## Chlorocebus sabaeus RAB11FIP2 (RAB11 family interacting protein 2)

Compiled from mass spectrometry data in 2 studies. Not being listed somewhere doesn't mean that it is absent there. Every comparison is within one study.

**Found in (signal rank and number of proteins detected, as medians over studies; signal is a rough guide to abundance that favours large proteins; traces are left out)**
COS-7 cells; no. 2500 of 7900 (1 study)
Vero E6 cells (Chlorocebus sabaeus with Severe acute respiratory syndrome coronavirus 2); no. 3800 of 6100 (1 study)
Vero E6 cells; no. 4000 of 6100 (1 study)